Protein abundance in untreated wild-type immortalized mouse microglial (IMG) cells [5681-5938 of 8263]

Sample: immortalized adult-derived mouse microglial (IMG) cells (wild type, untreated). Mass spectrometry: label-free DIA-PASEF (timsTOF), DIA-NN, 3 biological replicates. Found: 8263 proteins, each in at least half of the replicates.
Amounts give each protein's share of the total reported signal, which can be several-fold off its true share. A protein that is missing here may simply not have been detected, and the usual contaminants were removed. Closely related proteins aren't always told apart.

Rank	Gene	Accession	Protein name	Amount (ppm)	Seen in
5681	Usp30	Q3UN04	Ubiquitin carboxyl-terminal hydrolase 30	17	3/3
5682	Nfkbia	Q9Z1E3	NF-kappa-B inhibitor alpha	17	3/3
5683	Pdp1	Q3UV70	[Pyruvate dehydrogenase [acetyl-transferring]]-phosphatase 1, mitochondrial	17	3/3
5684	Hrob	Q32P12	Homologous recombination OB-fold protein	17	3/3
5685	Chmp6	P0C0A3	Charged multivesicular body protein 6	17	3/3
5686	Cct6b	Q61390	T-complex protein 1 subunit zeta-2	17	3/3
5687	Glce	Q9EPS3	D-glucuronyl C5-epimerase	17	3/3
5688	Med15	Q924H2	Mediator of RNA polymerase II transcription subunit 15	17	3/3
5689	Zmym1	Q3TJB1	Zinc finger, MYM domain-containing 1	17	3/3
5690	Tmem65	Q4VAE3	Transmembrane protein 65	17	3/3
5691	Fmn1	Q05860	Formin-1	17	3/3
5692	Golm1	Q91XA2	Golgi membrane protein 1	17	3/3
5693	Znf24	Q91VN1	Zinc finger protein 24	17	3/3
5694	Stx2	Q00262	Syntaxin-2	17	3/3
5695	Spin1	Q61142	Spindlin-1	17	3/3
5696	Syf2	Q9D198	Pre-mRNA-splicing factor SYF2	17	3/3
5697	Shq1	Q7TMX5	Protein SHQ1 homolog	17	3/3
5698	Rnf14	Q9JI90	E3 ubiquitin-protein ligase RNF14	17	3/3
5699	Dusp7	Q91Z46	Dual specificity protein phosphatase 7	17	2/3
5700	Bcl7a	Q9CXE2	B-cell CLL/lymphoma 7 protein family member A	17	3/3
5701	Dag1	Q62165	Dystroglycan 1	17	3/3
5702	Dctn3	Q9Z0Y1	Dynactin subunit 3	17	3/3
5703	Tpcn2	Q8BWC0	Two pore channel protein 2	17	3/3
5704	Rnf123	Q5XPI3	E3 ubiquitin-protein ligase RNF123	17	3/3
5705	Tsen2	Q6P7W5	tRNA-splicing endonuclease subunit Sen2	17	3/3
5706	Pan3	Q640Q5	PAN2-PAN3 deadenylation complex subunit Pan3	17	3/3
5707	2700062C07Rik	A0A3Q4EGR9	RIKEN cDNA 2700062C07 gene	17	3/3
5708	Fcsk	Q7TMC8	L-fucose kinase	17	3/3
5709	Sh3bp5l	Q99LH9	SH3 domain-binding protein 5-like	17	3/3
5710	Itgal	P24063	Integrin alpha-L	17	3/3
5711	DSCC1	Q14AI0	Sister chromatid cohesion protein DCC1	17	3/3
5712	Fcgr4	A0A0B4J1G0	Low affinity immunoglobulin gamma Fc region receptor III-A	17	3/3
5713	Ncaph2	Q8BSP2	Condensin-2 complex subunit H2	17	3/3
5714	Elmod2	Q8BGF6	ELMO domain-containing protein 2	17	3/3
5715	Cdpf1	Q8R3A2	Cysteine-rich DPF motif domain-containing protein 1	17	3/3
5716	Plxdc1	Q91ZV7	Plexin domain-containing protein 1	17	3/3
5717	Rsad1	Q5SUV1	Radical S-adenosyl methionine domain-containing protein 1, mitochondrial	17	3/3
5718	Rnf138	Q9CQE0	E3 ubiquitin-protein ligase RNF138	17	3/3
5719	Ralgapa1	Q6GYP7	Ral GTPase-activating protein subunit alpha-1	17	3/3
5720	Pex13	Q9D0K1	Peroxisomal membrane protein PEX13	17	3/3
5721	Supt20h	Q7TT00	Transcription factor SPT20 homolog	17	3/3
5722	Mtrr	Q8C1A3	Methionine synthase reductase	17	3/3
5723	S100a11	P50543	Protein S100-A11	17	3/3
5724	Fam234a	Q8C0Z1	Protein FAM234A	17	3/3
5725	Mea1	Q64327	Male-enhanced antigen 1	17	3/3
5726	Ecm1	Q61508	Extracellular matrix protein 1	17	3/3
5727	Arih2	Q9Z1K6	E3 ubiquitin-protein ligase ARIH2	17	3/3
5728	Rint1	Q8BZ36	RAD50-interacting protein 1	17	3/3
5729	Wdr13	Q91V09	WD repeat-containing protein 13	17	3/3
5730	Ubl3	Q9Z2M6	Ubiquitin-like protein 3	17	3/3
5731	Sgms1	Q8VCQ6	Phosphatidylcholine:ceramide cholinephosphotransferase 1	17	3/3
5732	Lsm11	Q8BUV6	U7 snRNA-associated Sm-like protein LSm11	17	3/3
5733	Fam162a	Q9D6U8	Protein FAM162A	17	3/3
5734	Ripk2	P58801	Receptor-interacting serine/threonine-protein kinase 2	17	3/3
5735	Mob3a	Q8BSU7	MOB kinase activator 3A	17	3/3
5736	B3glct	Q8BHT6	Beta-1,3-glucosyltransferase	17	3/3
5737	Rdh10	Q8VCH7	Retinol dehydrogenase 10	17	3/3
5738	Gpcpd1	Q8C0L9	Glycerophosphocholine phosphodiesterase GPCPD1	17	3/3
5739	Rps6ka4	Q9Z2B9	Ribosomal protein S6 kinase alpha-4	17	3/3
5740	Pptc7	Q6NVE9	Protein phosphatase PTC7 homolog	17	3/3
5741	Ikbkg	O88522	NF-kappa-B essential modulator	16	3/3
5742	Ctdsp1	P58466	Carboxy-terminal domain RNA polymerase II polypeptide A small phosphatase 1	16	3/3
5743	Tipin	Q91WA1	TIMELESS-interacting protein	16	3/3
5744	Hkdc1	Q91W97	Hexokinase HKDC1	16	3/3
5745	Tubgcp6	G5E8P0	Gamma-tubulin complex component 6	16	3/3
5746	Avl9	Q80U56	Late secretory pathway protein AVL9 homolog	16	3/3
5747	6030458C11Rik	A0A2I3BRJ4	RIKEN cDNA 6030458C11 gene	16	3/3
5748	Atp8b4	A2ANX3	Phospholipid-transporting ATPase	16	3/3
5749	Samd8	Q9DA37	Sphingomyelin synthase-related protein 1	16	3/3
5750	Zfp62	Q8C827	Zinc finger protein 62	16	3/3
5751	Taf7	Q9R1C0	Transcription initiation factor TFIID subunit 7	16	3/3
5752	Vps28	Q9D1C8	Vacuolar protein sorting-associated protein 28 homolog	16	3/3
5753	Fam98c	E9PYD1	Family with sequence similarity 98, member C	16	3/3
5754	Anks1a	P59672	Ankyrin repeat and SAM domain-containing protein 1A	16	3/3
5755	Spg11	Q3UHA3	Spatacsin	16	3/3
5756	Tmem175	Q9CXY1	Endosomal/lysosomal proton channel TMEM175	16	3/3
5757	Afg1l	Q3V384	AFG1-like ATPase	16	3/3
5758	Ifi203	O35368	Interferon-activable protein 203	16	3/3
5759	Arl6	O88848	ADP-ribosylation factor-like protein 6	16	3/3
5760	Nek1	P51954	Serine/threonine-protein kinase Nek1	16	3/3
5761	Stbd1	Q8C7E7	Starch-binding domain-containing protein 1	16	3/3
5762	Prdm2	A2A7B5	PR domain-containing 2, with ZNF domain	16	3/3
5763	Tgfbr1	Q64729	TGF-beta receptor type-1	16	3/3
5764	Trappc5	Q9CQA1	Trafficking protein particle complex subunit 5	16	3/3
5765	Xylb	Q3TNA1	Xylulose kinase	16	3/3
5766	Znf346	Q9R0B7	Zinc finger protein 346	16	3/3
5767	Tent2	Q91YI6	Poly(A) RNA polymerase GLD2	16	3/3
5768	Il2rg	P34902	Cytokine receptor common subunit gamma	16	3/3
5769	Kdm5c	P41230	Lysine-specific demethylase 5C	16	3/3
5770	Pex5	O09012	Peroxisomal targeting signal 1 receptor	16	3/3
5771	Klhl5	E9Q1L2	Kelch-like 5	16	3/3
5772	Rab28	Q99KL7	Ras-related protein Rab-28	16	3/3
5773	Agpat3	Q9D517	1-acyl-sn-glycerol-3-phosphate acyltransferase gamma	16	3/3
5774	Dnajc1	Q61712	DnaJ homolog subfamily C member 1	16	3/3
5775	Cabin1	G3X8Q1	Calcineurin-binding protein 1	16	3/3
5776	Katna1	Q9WV86	Katanin p60 ATPase-containing subunit A1	16	3/3
5777	Gna11	P21278	Guanine nucleotide-binding protein subunit alpha-11	16	3/3
5778	C1galt1	Q9JJ06	Glycoprotein-N-acetylgalactosamine 3-beta-galactosyltransferase 1	16	3/3
5779	Ndufb4	Q9CQC7	NADH dehydrogenase [ubiquinone] 1 beta subcomplex subunit 4	16	3/3
5780	Xpc	P51612	DNA repair protein complementing XP-C cells homolog	16	3/3
5781	Rab3d	P35276	Ras-related protein Rab-3D	16	3/3
5782	Nudt1	P53368	Oxidized purine nucleoside triphosphate hydrolase	16	3/3
5783	Ddx59	Q9DBN9	Probable ATP-dependent RNA helicase DDX59	16	3/3
5784	Relch	Q148V7	RAB11-binding protein RELCH	16	3/3
5785	Thtpa	Q8JZL3	Thiamine-triphosphatase	16	3/3
5786	Ggnbp2	Q5SV77	Gametogenetin-binding protein 2	16	3/3
5787	Ap4b1	Q9WV76	AP-4 complex subunit beta-1	16	3/3
5788	Plcb2	A3KGF7	1-phosphatidylinositol 4,5-bisphosphate phosphodiesterase beta-2	16	3/3
5789	C2cd2l	Q80X80	Phospholipid transfer protein C2CD2L	16	3/3
5790	Lpp	Q8BFW7	Lipoma-preferred partner homolog	16	3/3
5791	Ing5	Q9D8Y8	Inhibitor of growth protein 5	16	3/3
5792	Gm50478	A0A494BB10	Predicted gene, 50478	16	3/3
5793	Dhx57	Q6P5D3	Putative ATP-dependent RNA helicase DHX57	16	3/3
5794	Taf4	A0A2I3BPN6	TATA-box-binding protein-associated factor 4	16	3/3
5795	Grk6	O70293	G protein-coupled receptor kinase 6	16	3/3
5796	Kdm1b	Q8CIG3	Lysine-specific histone demethylase 1B	16	3/3
5797	Siva1	O54926	Apoptosis regulatory protein Siva	16	3/3
5798	Cactin	Q9CS00	Splicing factor Cactin	16	3/3
5799	Mettl21A	Q9CQL0	Protein N-lysine methyltransferase METTL21A	16	3/3
5800	Tyw3	Q8BSA9	tRNA wybutosine-synthesizing protein 3 homolog	16	3/3
5801	Mlycd	Q99J39	Malonyl-CoA decarboxylase, mitochondrial	16	3/3
5802	R3hdm1	E9Q9Q2	R3H domain-containing 1	16	3/3
5803	Map3k7	Q62073	Mitogen-activated protein kinase kinase kinase 7	16	3/3
5804	Gabpb1	Q00420	GA-binding protein subunit beta-1	16	3/3
5805	Alkbh6	Q8K2U2	Probable RNA/DNA demethylase ALKBH6	16	3/3
5806	Phkg2	Q9DB30	Phosphorylase b kinase gamma catalytic chain, liver/testis isoform	16	3/3
5807	Trappc6a	Q78XR0	Trafficking protein particle complex subunit 6A	16	3/3
5808	Rbl2	Q64700	Retinoblastoma-like protein 2	16	3/3
5809	Alg10b	Q3UGP8	Dol-P-Glc:Glc(2)Man(9)GlcNAc(2)-PP-Dol alpha-1,2-glucosyltransferase	16	3/3
5810	Maskbp3	F6RUI8	Multiple ankyrin repeats single KH domain-binding protein 3	16	3/3
5811	Hps5	P59438	BLOC-2 complex member HPS5	16	3/3
5812	Spryd3	E9Q9B3	SPRY domain-containing 3	16	3/3
5813	Slc9a1	Q61165	Sodium/hydrogen exchanger 1	16	3/3
5814	Dnah7c	A0A087WR13	Dynein, axonemal, heavy chain 7C	16	3/3
5815	Tsen15	Q8R3W5	tRNA-splicing endonuclease subunit Sen15	16	3/3
5816	Aida	Q8C4Q6	Axin interactor, dorsalization-associated protein	16	3/3
5817	Eef2k	O08796	Eukaryotic elongation factor 2 kinase	16	3/3
5818	Tti1	Q91V83	TELO2-interacting protein 1 homolog	16	3/3
5819	Snx16	Q8C080	Sorting nexin-16	16	3/3
5820	Melk	Q61846	Maternal embryonic leucine zipper kinase	16	3/3
5821	Recql4	Q75NR7	ATP-dependent DNA helicase Q4	16	3/3
5822	Nxt2	Q3UNA4	NTF2-related export protein 2	16	3/3
5823	E2f4	Q8R0K9	Transcription factor E2F4	16	3/3
5824	Znf598	Q80YR4	E3 ubiquitin-protein ligase ZNF598	16	3/3
5825	Pms1	Q8K119	PMS1 homolog 1, mismatch repair system component	16	3/3
5826	Mcoln2	Q8K595	Mucolipin-2	16	3/3
5827	Dennd1b	Q3U1T9	DENN domain-containing protein 1B	16	3/3
5828	Oscp1	Q8BHW2	Protein OSCP1	16	3/3
5829	Esco2	Q8CIB9	N-acetyltransferase ESCO2	16	3/3
5830	Nsun6	Q7TS68	tRNA (cytosine(72)-C(5))-methyltransferase NSUN6	16	3/3
5831	Sp3	O70494	Transcription factor Sp3	16	3/3
5832	Mapkap1	Q8BKH7	Target of rapamycin complex 2 subunit MAPKAP1	16	3/3
5833	Ccnl1	Q52KE7	Cyclin-L1	16	3/3
5834	Cmc2	Q8K199	COX assembly mitochondrial protein 2 homolog	16	3/3
5835	Rgl2	Q61193	Ral guanine nucleotide dissociation stimulator-like 2	16	3/3
5836	Rbbp9	O88851	Serine hydrolase RBBP9	16	3/3
5837	Ifrd1	P19182	Interferon-related developmental regulator 1	16	3/3
5838	Tm2d2	Q8R0I4	TM2 domain-containing protein 2	16	3/3
5839	Man2a2	Q8BRK9	Alpha-mannosidase 2x	16	3/3
5840	Ifih1	Q8R5F7	Interferon-induced helicase C domain-containing protein 1	16	3/3
5841	Gnptg	Q6S5C2	N-acetylglucosamine-1-phosphotransferase subunit gamma	16	3/3
5842	Wdr59	Q8C0M0	GATOR2 complex protein WDR59	16	3/3
5843	Polr3g	Q6NXY9	DNA-directed RNA polymerase III subunit RPC7	16	3/3
5844	Abhd13	Q80UX8	Protein ABHD13	16	3/3
5845	Aplp2	Q06335	Amyloid beta precursor like protein 2	16	3/3
5846	Brd1	G5E8P1	Bromodomain-containing protein 1	16	3/3
5847	Top3a	O70157	DNA topoisomerase 3-alpha	16	3/3
5848	Emilin2	Q8K482	EMILIN-2	16	3/3
5849	Snx15	Q91WE1	Sorting nexin-15	16	3/3
5850	Zc3h3	Q8CHP0	Zinc finger CCCH domain-containing protein 3	16	3/3
5851	Plekhm2	Q80TQ5	Pleckstrin homology domain-containing family M member 2	16	3/3
5852	Tmub1	Q9JMG3	Transmembrane and ubiquitin-like domain-containing protein 1	16	3/3
5853	Fanca	Q9JL70	Fanconi anemia group A protein homolog	16	3/3
5854	Mtmr12	Q80TA6	Myotubularin-related protein 12	16	3/3
5855	Tulp3	O88413	Tubby-related protein 3	16	3/3
5856	Taf1d	Q9D4V4	TATA box-binding protein-associated factor RNA polymerase I subunit D	16	3/3
5857	Pitpnc1	Q8K4R4	Cytoplasmic phosphatidylinositol transfer protein 1	16	3/3
5858	Tmem176b	Q9R1Q6	Transmembrane protein 176B	16	3/3
5859	Tmem254	P0DN89	Transmembrane protein 254	16	3/3
5860	Rufy3	Q9D394	Protein RUFY3	16	3/3
5861	Mfn1	Q811U4	Mitofusin-1	16	3/3
5862	Ndufa3	Q9CQ91	NADH dehydrogenase [ubiquinone] 1 alpha subcomplex subunit 3	16	3/3
5863	Taf11	Q99JX1	Transcription initiation factor TFIID subunit 11	16	3/3
5864	Fbh1	Q8K2I9	F-box DNA helicase 1	16	3/3
5865	Ciao2b	Q9D187	Cytosolic iron-sulfur assembly component 2B	16	3/3
5866	Bard1	O70445	BRCA1-associated RING domain protein 1	16	3/3
5867	Opa3	Q505D7	Optic atrophy 3 protein homolog	16	3/3
5868	Rnf31	Q924T7	E3 ubiquitin-protein ligase RNF31	16	3/3
5869	Camk1d	Q8BW96	Calcium/calmodulin-dependent protein kinase type 1D	16	3/3
5870	Nfam1	Q8R4V1	NFAT activation molecule 1	16	3/3
5871	Fbxo6	Q9QZN4	F-box only protein 6	16	3/3
5872	Diaph3	Q9Z207	Protein diaphanous homolog 3	16	3/3
5873	Trpc4ap	Q9JLV2	Short transient receptor potential channel 4-associated protein	16	3/3
5874	Ift140	E9PY46	Intraflagellar transport protein 140 homolog	15	3/3
5875	Ring1	O35730	E3 ubiquitin-protein ligase RING1	15	3/3
5876	Bacc1	Q9DCT6	BPTF-associated chromatin complex component 1	15	3/3
5877	Cdt1	Q8R4E9	DNA replication factor Cdt1	15	3/3
5878	Slc7a2	P18581	Cationic amino acid transporter 2	15	3/3
5879	Map4k3	Q99JP0	Mitogen-activated protein kinase kinase kinase kinase 3	15	3/3
5880	Tnfaip8	Q921Z5	Tumor necrosis factor alpha-induced protein 8	15	3/3
5881	Phkb	Q7TSH2	Phosphorylase b kinase regulatory subunit beta	15	3/3
5882	Gpr183	Q3U6B2	G-protein coupled receptor 183	15	3/3
5883	Homer1	Q9Z2Y3	Homer protein homolog 1	15	3/3
5884	Ptdss2	Q9Z1X2	Phosphatidylserine synthase 2	15	3/3
5885	Zdhhc7	Q91WU6	Palmitoyltransferase ZDHHC7	15	3/3
5886	Pappa	Q8R4K8	Pappalysin-1	15	3/3
5887	Polr3k	Q9CQZ7	DNA-directed RNA polymerase III subunit RPC10	15	3/3
5888	Rnaseh1	O70338	Ribonuclease H1	15	3/3
5889	Ctsh	P49935	Pro-cathepsin H	15	3/3
5890	Tmem87b	Q8BKU8	Transmembrane protein 87B	15	3/3
5891	Kifc3	O35231	Kinesin-like protein KIFC3	15	3/3
5892	Brms1l	Q3U1T3	Breast cancer metastasis-suppressor 1-like protein	15	3/3
5893	Twnk	Q8CIW5	Twinkle mtDNA helicase	15	3/3
5894	Tmem144	Q8VEH0	Transmembrane protein 144	15	3/3
5895	C1qc	Q02105	Complement C1q subcomponent subunit C	15	3/3
5896	Rbbp8	Q80YR6	DNA endonuclease RBBP8	15	3/3
5897	Golga1	Q9CW79	Golgin subfamily A member 1	15	3/3
5898	Vezt	Q3ZK22	Vezatin	15	3/3
5899	Parp10	Q8CIE4	Protein mono-ADP-ribosyltransferase PARP10	15	3/3
5900	Nfix	P70257	Nuclear factor 1 X-type	15	3/3
5901	Lpgat1	Q91YX5	Acyl-CoA:lysophosphatidylglycerol acyltransferase 1	15	3/3
5902	Reep3	Q99KK1	Receptor expression-enhancing protein 3	15	3/3
5903	Bnip3l	Q9Z2F7	BCL2/adenovirus E1B 19 kDa protein-interacting protein 3-like	15	3/3
5904	Cnot9	Q9JKY0	CCR4-NOT transcription complex subunit 9	15	3/3
5905	Slc25a33	Q3TZX3	Solute carrier family 25 member 33	15	3/3
5906	Gpt2	Q8BGT5	Alanine aminotransferase 2	15	3/3
5907	Ttc38	A3KMP2	Tetratricopeptide repeat protein 38	15	3/3
5908	Pde4a	O89084	3',5'-cyclic-AMP phosphodiesterase 4A	15	3/3
5909	Tbck	Q8BM85	TBC domain-containing protein kinase-like protein	15	3/3
5910	Dusp11	Q6NXK5	RNA/RNP complex-1-interacting phosphatase	15	3/3
5911	Mgat5	Q8R4G6	Alpha-1,6-mannosylglycoprotein 6-beta-N-acetylglucosaminyltransferase A	15	3/3
5912	Nfic	P70255	Nuclear factor 1 C-type	15	3/3
5913	Trim41	Q5NCC3	E3 ubiquitin-protein ligase TRIM41	15	3/3
5914	Ggact	Q923B0	Gamma-glutamylaminecyclotransferase	15	3/3
5915	Prpf40b	Q80W14	Pre-mRNA-processing factor 40 homolog B	15	3/3
5916	Chchd5	Q9CQP3	Coiled-coil-helix-coiled-coil-helix domain-containing protein 5	15	3/3
5917	Tasor	Q69ZR9	Protein TASOR	15	3/3
5918	Isca1	Q9D924	Iron-sulfur cluster assembly 1 homolog, mitochondrial	15	3/3
5919	Oplah	Q8K010	5-oxoprolinase	15	3/3
5920	Chd2	E9PZM4	Chromodomain-helicase-DNA-binding protein 2	15	3/3
5921	Rab11fip1	Q9D620	Rab11 family-interacting protein 1	15	3/3
5922	Rin2	Q9D684	Ras and Rab interactor 2	15	3/3
5923	Mettl18	Q9CZ09	Histidine protein methyltransferase 1 homolog	15	3/3
5924	Ino80c	Q8BHA0	INO80 complex subunit C	15	3/3
5925	Setx	A2AKX3	Probable helicase senataxin	15	3/3
5926	Prmt6	Q6NZB1	Protein arginine N-methyltransferase 6	15	3/3
5927	Dse	Q8BLI4	Dermatan-sulfate epimerase	15	3/3
5928	Suv39h2	Q9EQQ0	Histone-lysine N-methyltransferase SUV39H2	15	3/3
5929	Rgp1	Q8BHT7	RAB6A-GEF complex partner protein 2	15	3/3
5930	B4galt7	Q8R087	Beta-1,4-galactosyltransferase 7	15	3/3
5931	Abcc5	Q9R1X5	ATP-binding cassette sub-family C member 5	15	3/3
5932	Coq8b	Q566J8	Atypical kinase COQ8B, mitochondrial	15	3/3
5933	Kmt2b	O08550	Histone-lysine N-methyltransferase 2B	15	3/3
5934	Arhgap6	O54834	Rho GTPase-activating protein 6	15	3/3
5935	Rufy2	Q8R4C2	RUN and FYVE domain-containing protein 2	15	3/3
5936	Fbxl20	Q9CZV8	F-box/LRR-repeat protein 20	15	3/3
5937	Selenoh	Q3UQA7	Selenoprotein H	15	3/3
5938	Pou2f1	P25425	POU domain, class 2, transcription factor 1	15	3/3